Title: Loss of Eif4a1 in activated mouse B cells: proteome changes after 24 h of CD40L and IL-4 stimulation

EIF4A1 is the RNA helicase of the cap-binding eIF4F complex. It unwinds structured 5' untranslated regions so that ribosomes can scan to the start codon, and it is needed for the rise in translation that follows lymphocyte activation. Here Eif4a1 was deleted in mature B cells with Cd23-cre, and splenic B cells from knockout and Eif4a1 wild-type Cd23-cre mice were activated for 24 h on CD40L- and BAFF-expressing feeder cells with IL-4. Feeder cells were removed before whole-cell proteomics.

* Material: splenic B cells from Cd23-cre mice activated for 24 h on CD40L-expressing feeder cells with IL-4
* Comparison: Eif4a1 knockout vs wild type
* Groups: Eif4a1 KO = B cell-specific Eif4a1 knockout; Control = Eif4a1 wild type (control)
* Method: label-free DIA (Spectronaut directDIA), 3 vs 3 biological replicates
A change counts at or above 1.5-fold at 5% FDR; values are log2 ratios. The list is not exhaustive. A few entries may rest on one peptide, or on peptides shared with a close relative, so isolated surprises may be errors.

Of 6936 proteins tested, 73 were higher and 254 lower in “Eif4a1 KO” than in “Control”.

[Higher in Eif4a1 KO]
* Slfn8  +2.7
* Eif4a2  +2.2
* Txnip  +2.0
* Gimap6  +1.8
* Scimp  +1.6
* Psrc1  +1.5
* Tmem68  +1.5
* Cnot6l  +1.5
* Sfxn2  +1.4
* Pafah1b3  +1.3
* Aldh7a1  +1.3
* Pcmtd1  +1.2
* Ifrd1  +1.2
* Vamp2  +1.2
* Fhit  +1.1
* Ranbp10  +1.0
* Pgm2l1  +1.0
* Cpm  +1.0
* Cd38  +0.9
* Ppp2r2d  +0.9
* Dok3  +0.9
* Gigyf2  +0.9
* Cdt1  +0.9
* Akap12  +0.8
* Ublcp1  +0.8
* Slc12a6  +0.8
* Cd72  +0.8
* Btla  +0.8
* Cpt1a  +0.8
* Znf22  +0.8
* Hmgn1  +0.8
* Nfil3  +0.8
* Blvrb  +0.8
* Pdxp  +0.8
* Ddah2  +0.8
* Hmgb3  +0.8
* Irag2  +0.8
* Asrgl1  +0.7
* Cmpk2  +0.7
* H1-4  +0.7
* H1-1  +0.7
* Bzw1  +0.7
* Acp6  +0.7
* Ca2  +0.7
* Rdh12  +0.7
* Dennd3  +0.7
* H3-5/H3-3a  +0.7
* Pag1  +0.7
* Kat6a  +0.7
* Ripor2  +0.7
* H2ac4/H2ac6/H2ac7/…  +0.7
* Crip1  +0.7
* Akr1b10  +0.7
* H1-2  +0.6
* Gimap9  +0.6
* Vim  +0.6
* Hmgb2  +0.6
* Hmgb1  +0.6
* H1-5  +0.6
* Gsn  +0.6
* Ptgr1  +0.6
* Rasa3  +0.6
* H2bc9/H2bc4  +0.6
* H2-Aa  +0.6
* Abhd10  +0.6
* Eif5  +0.6
* Rdh14  +0.6
* Hp1bp3  +0.6
* Cpne1  +0.6
* Sypl1  +0.6
* Irf8  +0.6
* Thg1l  +0.6
* Pyhin1  +0.6

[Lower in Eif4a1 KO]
* Ptp4a3  -9.6
* Ccna2  -5.2
* Clspn  -4.5
* Arhgap19  -4.1
* Espl1  -4.1
* Fads2  -4.0
* Cth  -3.8
* Tyms  -3.7
* Pclaf  -3.7
* Fam111a  -3.7
* Pbk  -3.7
* Cit  -3.6
* Plk1  -3.6
* Cdca8  -3.5
* Ttk  -3.4
* Hmmr  -3.4
* Scd2  -3.3
* Mcm10  -3.2
* Rrm2  -3.2
* Dlgap5  -3.1
* Tonsl  -3.1
* Arhgap11a  -3.0
* Brca1  -3.0
* Wdr62  -3.0
* Shcbp1  -2.8
* Kntc1  -2.8
* Ndc80  -2.8
* Tacc3  -2.8
* Utrn  -2.7
* Uhrf1  -2.7
* Kif4  -2.7
* Cdk1  -2.6
* Tpx2  -2.6
* Elk4  -2.6
* Cdc45  -2.5
* Zfp36l2  -2.5
* Kif11  -2.5
* Scd1  -2.5
* Incenp  -2.4
* S100a14  -2.4
* Dtl  -2.3
* Ube2s  -2.3
* Nbeal2  -2.3
* Blm  -2.3
* Rad51ap1  -2.2
* Pask  -2.2
* Bub1b  -2.1
* Fdft1  -2.1
* Atad5  -2.1
* Polr3h  -2.1
* Ireb2  -2.1
* Eif4a1  -2.1
* Kif20a  -2.0
* Il4r  -2.0
* Chtf18  -2.0
* Dhcr24  -1.8
* Nccrp1  -1.8
* Melk  -1.8
* Mvd  -1.8
* Pbxip1  -1.8
* Sqle  -1.7
* Lss  -1.7
* Mki67  -1.7
* Lmbrd2  -1.7
* Kif15  -1.7
* Il5ra  -1.7
* Rrm1  -1.7
* Gins1  -1.6
* Mms22l  -1.6
* Kif2c  -1.6
* Stard4  -1.6
* Msmo1  -1.6
* Hmgcr  -1.6
* Gtse1  -1.6
* Ncapg2  -1.6
* Camsap1  -1.6
* Gins3  -1.6
* Cip2a  -1.6
* Chaf1b  -1.6
* Ncapg  -1.6
* Usp1  -1.6
* Mvk  -1.6
* Cyp51a1  -1.5
* Rfx7  -1.5
* Plxnd1  -1.5
* Kif20b  -1.5
* Jup  -1.5
* Cdk8  -1.5
* Nsd2  -1.5
* Tcf3  -1.5
* Nes  -1.5
* Klhl6  -1.5
* Pole  -1.5
* Ldlr  -1.5
* Carhsp1  -1.4
* Dck  -1.4
* Dut  -1.4
* Piezo1  -1.4
* Lsm14b  -1.4
* Ncaph  -1.4
* Man2b1  -1.4
* Cenpf  -1.4
* Ncapd3  -1.3
* Mzb1  -1.3
* Ubap2  -1.3
* Tuba1c  -1.3
* Gpbp1  -1.3
* Pdf  -1.3
* Ttyh3  -1.3
* Tgfb1  -1.3
* Fdps  -1.3
* Pdcd4  -1.2
* Lig1  -1.2
* Tmem176b  -1.2
* Chek1  -1.2
* Ppp1r14b  -1.2
* Firrm  -1.2
* Mtmr4  -1.2
* H2bc26  -1.2
* Tmem176a  -1.2
* Wnk1  -1.2
* Wdhd1  -1.2
* Pc  -1.2
* Acat2  -1.1
* Cdc34  -1.1
* Asf1b  -1.1
* Mydgf  -1.1
* Naglu  -1.1
* Asah1  -1.1
* Plbd2  -1.1
* Orc1  -1.1
* Bag2  -1.1
* Snrpb  -1.1
* Colgalt1  -1.1
* Csde1  -1.1
* Aacs  -1.1
* Pelo  -1.1
* Nsdhl  -1.1
* Gaa  -1.1
* Ugcg  -1.1
* Man2b2  -1.0
* Hells  -1.0
* Top2a  -1.0
* Topbp1  -1.0
* Fignl1  -1.0
* Pole2  -1.0
* Scpep1  -1.0
* Uck2  -1.0
* Stard7  -1.0
* Ubl7  -1.0
* Pola2  -1.0
* Idi1  -1.0
* Ercc6l  -1.0
* Smc4  -0.9
* Tnip1  -0.9
* Pdp2  -0.9
* Sik3  -0.9
* Acsl4  -0.9
* Fasn  -0.9
* Usp34  -0.9
* Mtmr14  -0.9
* Echdc1  -0.9
* Sdf2l1  -0.9
* Amfr  -0.9
* Slbp  -0.9
* Trip13  -0.9
* Irf2bp2  -0.9
* Dnmt1  -0.9
* Acsl3  -0.9
* Keap1  -0.9
* Hook1  -0.9
* Cdc123  -0.9
* Ezh2  -0.8
* Smc2  -0.8
* Sdc4  -0.8
* Wdr6  -0.8
* Mcm4  -0.8
* Mapkapk2  -0.8
* Orc6  -0.8
* Rbl1  -0.8
* Oga  -0.8
* Rab27a  -0.8
* Etnk1  -0.8
* Creld2  -0.8
* Larp4b  -0.8
* Faf1  -0.8
* Ide  -0.8
* Mreg  -0.8
* Mta1  -0.8
* Prim1  -0.8
* Rif1  -0.8
* Ahsa2  -0.8
* Dcun1d5  -0.8
* Inf2  -0.7
* Kyat3  -0.7
* Pals2  -0.7
* Ube4b  -0.7
* Slc25a10  -0.7
* Akt1  -0.7
* Mcm7  -0.7
* Anxa2  -0.7
* Mipep  -0.7
* Ccdc6  -0.7
* Suz12  -0.7
* Pcbp2  -0.7
* Isyna1  -0.7
* Dicer1  -0.7
* Snx20  -0.7
* Lonp2  -0.7
* Tfrc  -0.7
* Fscn1  -0.7
* Adgrl1  -0.7
* Ybx3  -0.7
* Stmn1  -0.7
* Timeless  -0.7
* Gcc2  -0.7
* Map7d1  -0.7
* Hdac2  -0.6
* Dhfr  -0.6
* Man1a1  -0.6
* Nacc1  -0.6
* Larp1  -0.6
* Caprin1  -0.6
* Os9  -0.6
* Phc2  -0.6
* Morf4l1  -0.6
* Hdlbp  -0.6
* Hspa8  -0.6
* Slc25a1  -0.6
* Atp2a2  -0.6
* Ogt  -0.6
* Prim2  -0.6
* Mcm3  -0.6

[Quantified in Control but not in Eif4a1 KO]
* Ckap2l  3/3 replicates
* Usp37  3/3 replicates
* Gen1  3/3 replicates
* Rnf10  3/3 replicates
* Grn  3/3 replicates
* Derl3  3/3 replicates
* Sass6  3/3 replicates
* Mis18bp1  3/3 replicates
* Faap24  3/3 replicates
* Gpatch3  3/3 replicates
* Cpne2  3/3 replicates
* Atxn7l2  3/3 replicates
* Siae  3/3 replicates
* Prr11  3/3 replicates
* Sacs  3/3 replicates
* Tcf19  3/3 replicates
* Sdf4  3/3 replicates
* Foxred2  3/3 replicates
* Msi1  3/3 replicates
* Plcd1  3/3 replicates
* Rab3d  3/3 replicates

The lower side is dominated by proteins of DNA replication and mitosis, such as cyclin A2, claspin, thymidylate synthase, RRM2, MCM10, PLK1, separase, TTK and NDC80, alongside the lipid desaturases FADS2 and SCD2. These losses fit cells that have not progressed into the cell cycle, so many may reflect a proliferation block and not direct translational targets of EIF4A1. The paralog EIF4A2 and the quiescence-associated protein TXNIP rise in the knockout.